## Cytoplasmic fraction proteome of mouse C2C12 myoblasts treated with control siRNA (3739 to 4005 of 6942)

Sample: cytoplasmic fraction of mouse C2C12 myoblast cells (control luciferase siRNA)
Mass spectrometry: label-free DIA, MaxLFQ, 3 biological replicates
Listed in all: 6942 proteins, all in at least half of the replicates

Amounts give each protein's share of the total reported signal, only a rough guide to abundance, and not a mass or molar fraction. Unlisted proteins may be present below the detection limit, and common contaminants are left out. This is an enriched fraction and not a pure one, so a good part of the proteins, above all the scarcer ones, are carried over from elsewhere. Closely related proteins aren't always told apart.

Usp25 (Ubiquitin carboxyl-terminal hydrolase 25): 28 ppm, known location: cytoplasm and nucleus; Hgsnat (Heparan-alpha-glucosaminide N-acetyltransferase): 28 ppm, known location: lysosome; Kin (DNA/RNA-binding protein KIN17): 28 ppm, known location: nucleus and cytoplasm; Sync (Syncoilin): 28 ppm, known location: cytoplasm and perinuclear region; Crnkl1 (Crooked neck-like protein 1): 28 ppm, known location: nucleus; Kbtbd11 (Kelch repeat and BTB domain-containing protein 11): 28 ppm; Sh2b1 (SH2B adapter protein 1): 28 ppm, known location: cytoplasm and membrane; Mrpl30 (Large ribosomal subunit protein uL30m): 28 ppm, known location: mitochondrion; Ext2 (Exostosin-2): 28 ppm, known location: Golgi and endoplasmic reticulum; Nop56 (Nucleolar protein 56): 28 ppm, known location: nucleus and nucleolus; Gnl3 (Guanine nucleotide-binding protein-like 3): 28 ppm, known location: nucleus and nucleolus; Rrp1 (Ribosomal RNA processing protein 1 homolog A): 28 ppm, known location: nucleus and nucleolus; Surf2 (Surfeit locus protein 2): 28 ppm; Rtl8b (CAAX box 1 homolog A (Human)): 28 ppm; Rcc1 (Regulator of chromosome condensation): 28 ppm, known location: nucleus and chromosome; Bet1 (BET1 homolog): 28 ppm, known location: endoplasmic reticulum and Golgi; Rab3d (Ras-related protein Rab-3D): 28 ppm, known location: cell membrane; Wdr44 (WD repeat-containing protein 44): 28 ppm, known location: cytoplasm and cytosol.
Timp1 (Metalloproteinase inhibitor 1): 28 ppm, known location: secreted; Vps28 (Vacuolar protein sorting-associated protein 28 homolog): 28 ppm, known location: cell membrane and late endosome membrane; Hsdl2 (Hydroxysteroid dehydrogenase-like protein 2): 28 ppm, known location: peroxisome and mitochondrion; Vps50 (Syndetin): 28 ppm, known location: recycling endosome and membrane; Dpm3 (Dolichol-phosphate mannosyltransferase subunit 3): 28 ppm, known location: endoplasmic reticulum; Slx9 (Ribosome biogenesis protein SLX9 homolog): 28 ppm, known location: nucleus and nucleolus; Wdr36 (WD repeat domain 36): 28 ppm; Ccn2 (CCN family member 2): 28 ppm, known location: secreted and extracellular space; Msmo1 (Methylsterol monooxygenase 1): 28 ppm, known location: endoplasmic reticulum; Atp9b (Probable phospholipid-transporting ATPase IIB): 28 ppm, known location: Golgi; Ggps1 (Geranylgeranyl pyrophosphate synthase): 28 ppm, known location: cytoplasm and perinuclear region; Pan2 (PAN2-PAN3 deadenylation complex catalytic subunit Pan2): 28 ppm, known location: cytoplasm and p-body; Sirt2 (NAD-dependent protein deacetylase sirtuin-2): 28 ppm, known location: nucleus and cytoplasm; Ccna2 (Cyclin-A2): 28 ppm, known location: nucleus and cytoplasm; Atpaf1 (ATP synthase mitochondrial F1 complex assembly factor 1): 28 ppm, known location: mitochondrion; Oxa1l (Mitochondrial inner membrane protein OXA1L): 28 ppm, known location: mitochondrion; Zc3h7a (Zinc finger CCCH type-containing 7 A): 28 ppm; Msra (Mitochondrial peptide methionine sulfoxide reductase): 28 ppm, known location: mitochondrion and cytoplasm.
Qrsl1 (Glutamyl-tRNA(Gln) amidotransferase subunit A, mitochondrial): 28 ppm, known location: mitochondrion; Stxbp2 (Syntaxin-binding protein 2): 28 ppm; Magi3 (Membrane-associated guanylate kinase, WW and PDZ domain-containing protein 3): 28 ppm, known location: cell membrane and cell junction; Q922M7 (Ashwin): 28 ppm, known location: nucleus; Kct2 (Keratinocyte-associated transmembrane protein 2): 28 ppm, known location: membrane; Camlg (Guided entry of tail-anchored proteins factor CAMLG): 28 ppm, known location: endoplasmic reticulum; Mrpl53 (Large ribosomal subunit protein mL53): 28 ppm, known location: mitochondrion; Tuba3a (Tubulin alpha-3 chain): 28 ppm, known location: cytoplasm and cytoskeleton; Cd276 (CD276 antigen): 28 ppm, known location: membrane; 2700097O09Rik (RIKEN cDNA 2700097O09 gene): 28 ppm; Mrpl55 (Large ribosomal subunit protein mL55): 28 ppm, known location: mitochondrion; Pgs1 (CDP-diacylglycerol--glycerol-3-phosphate 3-phosphatidyltransferase, mitochondrial): 28 ppm, known location: mitochondrion; Nav1 (Neuron navigator 1): 28 ppm, known location: cytoplasm and cytoskeleton; Slc12a2 (Solute carrier family 12 member 2): 28 ppm, known location: basolateral cell membrane; DSCC1 (Sister chromatid cohesion protein DCC1): 28 ppm, known location: nucleus; Synj2 (Synaptojanin-2): 28 ppm, known location: cytoplasm and cell membrane; Gtpbp4 (GTP-binding protein 4): 28 ppm, known location: nucleus and nucleolus; Gabarapl2 (Gamma-aminobutyric acid receptor-associated protein-like 2): 28 ppm, known location: cytoplasmic vesicle and autophagosome.
Coa7 (Cytochrome c oxidase assembly factor 7): 28 ppm, known location: mitochondrion; Cwc22 (Pre-mRNA-splicing factor CWC22 homolog): 28 ppm, known location: nucleus; Pvr (Poliovirus receptor): 28 ppm; Keap1 (Kelch-like ECH-associated protein 1): 28 ppm, known location: cytoplasm and nucleus; Ifrd1 (Interferon-related developmental regulator 1): 28 ppm; Uhrf2 (E3 ubiquitin-protein ligase UHRF2): 28 ppm, known location: nucleus and chromosome; Smarcb1 (SWI/SNF-related matrix-associated actin-dependent regulator of chromatin subfamily B member 1): 28 ppm, known location: nucleus; Slc49a4 (Solute carrier family 49 member 4): 28 ppm, known location: lysosome; H1-0 (Histone H1.0): 28 ppm, known location: nucleus and chromosome; Zbtb7a (Zinc finger and BTB domain-containing protein 7A): 28 ppm, known location: nucleus; Zyg11b (Protein zyg-11 homolog B): 28 ppm; Kctd5 (BTB/POZ domain-containing protein KCTD5): 28 ppm, known location: cytoplasm and cytosol; Abcd4 (Lysosomal cobalamin transporter ABCD4): 28 ppm, known location: endoplasmic reticulum and lysosome; Trim33 (E3 ubiquitin-protein ligase TRIM33): 28 ppm, known location: nucleus; Fkbp7 (Peptidyl-prolyl cis-trans isomerase FKBP7): 28 ppm, known location: endoplasmic reticulum; Rnf25 (E3 ubiquitin-protein ligase RNF25): 28 ppm, known location: cytoplasm; Asb3 (Ankyrin repeat and SOCS box protein 3): 28 ppm, known location: cytoplasm; Mtres1 (Mitochondrial transcription rescue factor 1): 28 ppm, known location: mitochondrion.
Prpf3 (U4/U6 small nuclear ribonucleoprotein Prp3): 28 ppm, known location: nucleus; Zranb2 (Zinc finger Ran-binding domain-containing protein 2): 27 ppm, known location: nucleus; Fam76a (Protein FAM76A): 27 ppm; Ylpm1 (YLP motif-containing protein 1): 27 ppm, known location: nucleus; Cant1 (Soluble calcium-activated nucleotidase 1): 27 ppm, known location: endoplasmic reticulum and Golgi; Man1a2 (Mannosyl-oligosaccharide 1,2-alpha-mannosidase IB): 27 ppm, known location: Golgi; Fahd2a (Oxaloacetate tautomerase Fahd2a, mitochondrial): 27 ppm, known location: mitochondrion; Dock6 (Dedicator of cytokinesis protein 6): 27 ppm, known location: cytoplasm and perinuclear region; Dicer1 (Endoribonuclease Dicer): 27 ppm, known location: cytoplasm; Krt19 (Keratin, type I cytoskeletal 19): 27 ppm; Rpia (Ribose-5-phosphate isomerase): 27 ppm; Dgcr8 (Microprocessor complex subunit DGCR8): 27 ppm, known location: nucleus and nucleolus; Rictor (Rapamycin-insensitive companion of mTOR): 27 ppm, known location: cell membrane and endoplasmic reticulum; Usp48 (Ubiquitin carboxyl-terminal hydrolase 48): 27 ppm, known location: cytoplasm and nucleus; Nbas (Neuroblastoma-amplified sequence): 27 ppm; Gosr1 (Golgi SNAP receptor complex member 1): 27 ppm, known location: Golgi; Mrpl43 (Large ribosomal subunit protein mL43): 27 ppm, known location: mitochondrion; Atp6ap1 (V-type proton ATPase subunit S1): 27 ppm, known location: endoplasmic reticulum and cytoplasmic vesicle.
Pggt1b (Geranylgeranyl transferase type-1 subunit beta): 27 ppm; Tfcp2 (Alpha-globin transcription factor CP2): 27 ppm, known location: nucleus; Aars2 (Alanine--tRNA ligase, mitochondrial): 27 ppm, known location: mitochondrion; Gprasp3 (G protein-coupled receptor associated sorting protein 3): 27 ppm, known location: cytoplasm and nucleus; Tmco1 (Calcium load-activated calcium channel): 27 ppm, known location: endoplasmic reticulum and Golgi; Meis3 (Homeobox protein Meis3): 27 ppm, known location: nucleus; Rarg (Retinoic acid receptor gamma): 27 ppm, known location: nucleus and cytoplasm; Hdac4 (Histone deacetylase 4): 27 ppm, known location: nucleus and cytoplasm; Slc38a10 (Solute carrier family 38 member 10): 27 ppm, known location: membrane; Syn1 (Synapsin-1): 27 ppm, known location: synapse and Golgi; Q3TQI7 (Splicing factor C9orf78 homolog): 27 ppm, known location: nucleus and chromosome; Srd5a3 (Polyprenal reductase): 27 ppm, known location: endoplasmic reticulum; Wdtc1 (WD and tetratricopeptide repeats protein 1): 27 ppm; Gar1 (H/ACA ribonucleoprotein complex subunit 1): 27 ppm, known location: nucleus and nucleolus; Antkmt (Adenine nucleotide translocase lysine N-methyltransferase): 27 ppm, known location: mitochondrion; Mrtfb (Myocardin-related transcription factor B): 27 ppm, known location: nucleus; Hexim1 (Protein HEXIM1): 27 ppm, known location: nucleus and cytoplasm; Map3k7 (Mitogen-activated protein kinase kinase kinase 7): 27 ppm, known location: cytoplasm and cell membrane.
Pdcd5 (Programmed cell death protein 5): 27 ppm; F3 (Tissue factor): 27 ppm, known location: membrane; Dym (Dymeclin): 27 ppm, known location: cytoplasm and Golgi; Gprc5a (Retinoic acid-induced protein 3): 27 ppm, known location: cell membrane; Il13ra1 (Interleukin-13 receptor subunit alpha-1): 27 ppm, known location: membrane; Micu1 (Calcium uptake protein 1, mitochondrial): 27 ppm, known location: mitochondrion; Ddx56 (Probable ATP-dependent RNA helicase DDX56): 27 ppm, known location: nucleus and nucleolus; Desi1 (Desumoylating isopeptidase 1): 27 ppm, known location: cytoplasm and nucleus; Asxl2 (Putative Polycomb group protein ASXL2): 27 ppm, known location: nucleus; Retreg1 (Reticulophagy regulator 1): 27 ppm, known location: Golgi and endoplasmic reticulum; Yrdc (Threonylcarbamoyl-AMP synthase): 27 ppm, known location: cytoplasm and mitochondrion; Bclaf1 (Bcl-2-associated transcription factor 1): 27 ppm, known location: cytoplasm and nucleus; Chid1 (Chitinase domain-containing protein 1): 27 ppm, known location: secreted and lysosome; Ndufs5 (NADH dehydrogenase [ubiquinone] iron-sulfur protein 5): 27 ppm, known location: mitochondrion; Kif14 (Kinesin-like protein KIF14): 27 ppm, known location: nucleus and cytoplasm; Usp38 (Ubiquitin carboxyl-terminal hydrolase 38): 27 ppm, known location: cytoplasm and nucleus; Rsrc2 (Arginine/serine-rich coiled-coil protein 2): 27 ppm; Haus3 (HAUS augmin-like complex subunit 3): 27 ppm, known location: cytoplasm and cytoskeleton.
Trappc2 (Trafficking protein particle complex subunit 2): 27 ppm, known location: cytoplasm and perinuclear region; Orc3 (Origin recognition complex subunit 3): 27 ppm, known location: nucleus and chromosome; Dennd2b (DENN domain-containing protein 2B): 27 ppm, known location: cytoplasm and cell cortex; Txnip (Thioredoxin-interacting protein): 27 ppm, known location: cytoplasm; Scaf4 (SR-related and CTD-associated factor 4): 27 ppm, known location: nucleus; Sde2 (Splicing regulator SDE2): 27 ppm, known location: nucleus and cytoplasm; Cnot8 (CCR4-NOT transcription complex subunit 8): 27 ppm, known location: cytoplasm and nucleus; Snta1 (Alpha-1-syntrophin): 27 ppm, known location: cell membrane and sarcolemma; Rpap1 (RNA polymerase II-associated protein 1): 27 ppm, known location: nucleus; Smarcal1 (SWI/SNF-related matrix-associated actin-dependent regulator of chromatin subfamily A-like protein 1): 27 ppm, known location: nucleus; Lamtor2 (Ragulator complex protein LAMTOR2): 27 ppm, known location: late endosome membrane and lysosome; Ndrg4 (Protein NDRG4): 27 ppm, known location: cytoplasm and cytosol; Exosc5 (Exosome complex component RRP46): 26 ppm, known location: nucleus and nucleolus; Evi5 (Ecotropic viral integration site 5 protein): 26 ppm, known location: nucleus and cytoplasm; Stk38 (Serine/threonine-protein kinase 38): 26 ppm, known location: nucleus and cytoplasm; Ttc4 (Tetratricopeptide repeat protein 4): 26 ppm, known location: nucleus and nucleoplasm; Rnps1 (RNA-binding protein with serine-rich domain 1): 26 ppm, known location: nucleus and cytoplasm; Ncor2 (Nuclear receptor corepressor 2): 26 ppm, known location: nucleus.
Pgam5 (Serine/threonine-protein phosphatase PGAM5, mitochondrial): 26 ppm, known location: mitochondrion; Mroh1 (Maestro heat-like repeat-containing protein family member 1): 26 ppm, known location: lysosome; Fam118a (Protein FAM118A): 26 ppm, known location: membrane; Mindy1 (Ubiquitin carboxyl-terminal hydrolase MINDY-1): 26 ppm; Rce1 (CAAX prenyl protease 2): 26 ppm, known location: endoplasmic reticulum; Arhgef10 (Rho guanine nucleotide exchange factor 10): 26 ppm; Sos1 (Son of sevenless homolog 1): 26 ppm; Stambpl1 (AMSH-like protease): 26 ppm; Eogt (EGF domain-specific O-linked N-acetylglucosamine transferase): 26 ppm, known location: endoplasmic reticulum; Hspa12b (Heat shock 70 kDa protein 12B): 26 ppm; Scaf11 (SR-related CTD-associated factor 11): 26 ppm; Trappc11 (Trafficking protein particle complex subunit 11): 26 ppm, known location: Golgi; Stard3nl (STARD3 N-terminal-like protein): 26 ppm, known location: late endosome membrane; Pkp1 (Plakophilin-1): 26 ppm, known location: nucleus and cytoplasm; Lmo7 (LIM domain only 7): 26 ppm; Flot1 (Flotillin-1): 26 ppm, known location: cell membrane and endosome; Pum2 (Pumilio homolog 2): 26 ppm, known location: cytoplasm and cytoplasmic granule; Mrpl27 (Large ribosomal subunit protein bL27m): 26 ppm, known location: mitochondrion.
Nanp (N-acylneuraminate-9-phosphatase): 26 ppm; Ftsj1 (tRNA (cytidine(32)/guanosine(34)-2'-O)-methyltransferase): 26 ppm, known location: cytoplasm and nucleus; Mark3 (MAP/microtubule affinity-regulating kinase 3): 26 ppm, known location: cell membrane and cell projection; Nop9 (Nucleolar protein 9): 26 ppm; Gde1 (Glycerophosphodiester phosphodiesterase 1): 26 ppm, known location: cell membrane and cytoplasmic vesicle membrane; Mkrn2 (E3 ubiquitin-protein ligase makorin-2): 26 ppm, known location: cytoplasm and nucleus; Cwc15 (Spliceosome-associated protein CWC15 homolog): 26 ppm, known location: nucleus; Secisbp2l (Selenocysteine insertion sequence-binding protein 2-like): 26 ppm; Katnb1 (Katanin p80 WD40 repeat-containing subunit B1): 26 ppm, known location: cytoplasm and cytoskeleton; Rbm6 (RNA-binding motif protein 6): 26 ppm; Tgs1 (Trimethylguanosine synthase): 26 ppm, known location: cytoplasm and nucleus; Raly (RNA-binding protein Raly): 26 ppm, known location: nucleus; Prpf39 (Pre-mRNA-processing factor 39): 26 ppm, known location: nucleus; Lsm1 (U6 snRNA-associated Sm-like protein LSm1): 26 ppm, known location: cytoplasm and p-body; Cpsf2 (Cleavage and polyadenylation specificity factor subunit 2): 26 ppm, known location: nucleus; Ppp2r3a (3222402P14Rik protein): 26 ppm; Rnf13 (E3 ubiquitin-protein ligase RNF13): 26 ppm, known location: endoplasmic reticulum and late endosome membrane; Zzef1 (Zinc finger ZZ-type and EF-hand domain-containing protein 1): 26 ppm.
Tor1a (Torsin-1A): 26 ppm, known location: endoplasmic reticulum and nucleus; L2hgdh (L-2-hydroxyglutarate dehydrogenase, mitochondrial): 26 ppm, known location: mitochondrion; Blnk (B-cell linker protein): 26 ppm, known location: cytoplasm and cell membrane; Dbr1 (Lariat debranching enzyme): 26 ppm, known location: nucleus; Atg2b (Autophagy-related protein 2 homolog B): 26 ppm, known location: preautophagosomal structure membrane and lipid droplet; Gnb4 (Guanine nucleotide-binding protein subunit beta-4): 26 ppm; Lrrk2 (Leucine-rich repeat serine/threonine-protein kinase 2): 26 ppm, known location: cytoplasmic vesicle and perikaryon; Ift25 (Intraflagellar transport protein 25 homolog): 26 ppm, known location: cell projection and cilium; Irs1 (Insulin receptor substrate 1): 26 ppm, known location: cytoplasm and nucleus; Igsf8 (Immunoglobulin superfamily member 8): 26 ppm, known location: cell membrane; Mrpl49 (Large ribosomal subunit protein mL49): 26 ppm, known location: mitochondrion; Letmd1 (LETM1 domain-containing protein 1): 26 ppm, known location: mitochondrion and nucleus; Jtb (Protein JTB): 26 ppm, known location: membrane and mitochondrion; Nup50 (Nuclear pore complex protein Nup50): 26 ppm, known location: nucleus and nuclear pore complex; Pop4 (Ribonuclease P protein subunit p29): 26 ppm, known location: nucleus and nucleolus; Arhgef18 (Rho guanine nucleotide exchange factor 18): 26 ppm, known location: cytoplasm and cytoskeleton; Gpam (Glycerol-3-phosphate acyltransferase 1, mitochondrial): 26 ppm, known location: mitochondrion; Mrpl20 (Large ribosomal subunit protein bL20m): 26 ppm, known location: mitochondrion.
Ctr9 (RNA polymerase-associated protein CTR9 homolog): 26 ppm, known location: nucleus; Topbp1 (DNA topoisomerase 2-binding protein 1): 26 ppm, known location: nucleus and chromosome; Syt13 (Synaptotagmin-13): 26 ppm, known location: cytoplasmic vesicle membrane; Man2c1 (Alpha-mannosidase 2C1): 26 ppm, known location: cytoplasm; Scrn2 (Secernin-2): 26 ppm; Ldb1 (LIM domain-binding protein 1): 26 ppm, known location: nucleus; Kdm2b (Lysine-specific demethylase 2B): 26 ppm, seen in 2 of 3, known location: nucleus and nucleolus; Agpat3 (1-acyl-sn-glycerol-3-phosphate acyltransferase gamma): 26 ppm, known location: endoplasmic reticulum and nucleus; Utp3 (Something about silencing protein 10): 26 ppm, known location: nucleus and nucleolus; Clptm1l (Lipid scramblase CLPTM1L): 26 ppm, known location: endoplasmic reticulum; Csnk1d (Casein kinase I isoform delta): 26 ppm, known location: cytoplasm and nucleus; Ift22 (Intraflagellar transport protein 22 homolog): 26 ppm, known location: cell projection and cilium; Isca1 (Iron-sulfur cluster assembly 1 homolog, mitochondrial): 26 ppm, known location: mitochondrion; Pla2g15 (Lysosomal phospholipase A and acyltransferase): 26 ppm, known location: secreted and lysosome; Cdc45 (Cell division control protein 45 homolog): 25 ppm, known location: nucleus; Prmt9 (Protein arginine N-methyltransferase 9): 25 ppm, known location: cytoplasm; Dph1 (2-(3-amino-3-carboxypropyl)histidine synthase subunit 1): 25 ppm, known location: nucleus and cytoplasm; Tpst1 (Protein-tyrosine sulfotransferase 1): 25 ppm, known location: Golgi.
Stim2 (Stromal interaction molecule 2): 25 ppm, known location: endoplasmic reticulum; Lama5 (Laminin subunit alpha-5): 25 ppm, known location: secreted and extracellular space; Stk11 (Serine/threonine-protein kinase STK11): 25 ppm, known location: nucleus and cytoplasm; Tia1 (Cytotoxic granule associated RNA binding protein TIA1): 25 ppm, known location: nucleus and cytoplasm; Fam234a (Protein FAM234A): 25 ppm, known location: membrane; Angel2 (Protein angel homolog 2): 25 ppm; Dgka (Diacylglycerol kinase alpha): 25 ppm, known location: cytoplasm and cytosol; Gnpat (Dihydroxyacetone phosphate acyltransferase): 25 ppm, known location: peroxisome; Rb1cc1 (RB1-inducible coiled-coil protein 1): 25 ppm, known location: nucleus and cytoplasm; Lmbrd1 (Lysosomal cobalamin transport escort protein LMBD1): 25 ppm, known location: endoplasmic reticulum and lysosome; Znf330 (Zinc finger protein 330): 25 ppm, known location: nucleus and nucleolus; Cbl (E3 ubiquitin-protein ligase CBL): 25 ppm, known location: cytoplasm and cell membrane; Hmga2 (High mobility group protein HMGI-C): 25 ppm, known location: nucleus; Afg1l (AFG1-like ATPase): 25 ppm, known location: mitochondrion; Uxt (Protein UXT): 25 ppm, known location: cytoplasm and nucleus; Gan (Gigaxonin): 25 ppm, known location: cytoplasm and cytoskeleton; Apobec3 (DNA dC->dU-editing enzyme APOBEC-3): 25 ppm, known location: cytoplasm; Ogn (Mimecan): 25 ppm, known location: secreted and extracellular space.
Xxylt1 (Xyloside xylosyltransferase 1): 25 ppm, known location: endoplasmic reticulum; Pias2 (E3 SUMO-protein ligase PIAS2): 25 ppm, known location: nucleus and pml body; Bak1 (Bcl-2 homologous antagonist/killer): 25 ppm, known location: mitochondrion; Ecsit (Evolutionarily conserved signaling intermediate in Toll pathway, mitochondrial): 25 ppm, known location: cytoplasm and nucleus; 5031439G07Rik (RIKEN cDNA 5031439G07 gene): 25 ppm; Sgcd (Delta-sarcoglycan): 25 ppm, known location: cell membrane and sarcolemma; Prkdc (DNA-dependent protein kinase catalytic subunit): 25 ppm, known location: nucleus and nucleolus; Ppwd1 (Peptidylprolyl isomerase domain and WD repeat-containing protein 1): 25 ppm, known location: nucleus; Exosc8 (Exosome complex component RRP43): 25 ppm, known location: cytoplasm and nucleus; Prc1 (Protein regulator of cytokinesis 1): 25 ppm, known location: nucleus and cytoplasm; Zdhhc13 (Palmitoyltransferase ZDHHC13): 25 ppm, known location: Golgi and cytoplasmic vesicle membrane; Fam83h (Protein FAM83H): 25 ppm, known location: cytoplasm and cytoskeleton; Tbl3 (Transducin beta-like protein 3): 25 ppm, known location: nucleus and nucleolus; Adarb1 (Double-stranded RNA-specific editase 1): 25 ppm, known location: nucleus and nucleolus; Map3k2 (Mitogen-activated protein kinase kinase kinase 2): 25 ppm, known location: cytoplasm and nucleus; Top3b (DNA topoisomerase 3-beta-1): 25 ppm; Parp4 (Protein mono-ADP-ribosyltransferase PARP4): 25 ppm, known location: cytoplasm and nucleus; Exosc10 (Exosome complex component 10): 25 ppm, known location: cytoplasm and nucleus.
Dcaf1 (DDB1- and CUL4-associated factor 1): 25 ppm, known location: cytoplasm and nucleus; Dbn1 (Drebrin): 25 ppm, known location: cytoplasm and cell projection; Orc6 (Origin recognition complex subunit 6): 25 ppm, known location: nucleus; Coq7 (NADPH-dependent 3-demethoxyubiquinone 3-hydroxylase, mitochondrial): 25 ppm, known location: mitochondrion; Rapgef6 (Rap guanine nucleotide exchange factor (GEF) 6): 25 ppm; Ptprk (Receptor-type tyrosine-protein phosphatase kappa): 25 ppm, known location: membrane; Erlec1 (Endoplasmic reticulum lectin 1): 25 ppm, known location: endoplasmic reticulum; Nprl3 (GATOR1 complex protein NPRL3): 25 ppm, known location: lysosome; Tigar (Fructose-2,6-bisphosphatase TIGAR): 25 ppm, known location: cytoplasm and nucleus; Krit1 (Krev interaction trapped protein 1): 25 ppm, known location: cytoplasm and cytoskeleton; Phkb (Phosphorylase b kinase regulatory subunit beta): 25 ppm, known location: cell membrane; Kdm5c (Lysine-specific demethylase 5C): 25 ppm, known location: nucleus; Nrbf2 (Nuclear receptor-binding factor 2): 25 ppm, known location: nucleus and cytoplasm; Hax1 (HCLS1-associated protein X-1): 25 ppm, known location: mitochondrion and endoplasmic reticulum; Vrk2 (Serine/threonine-protein kinase VRK2): 25 ppm, known location: cytoplasm and endoplasmic reticulum.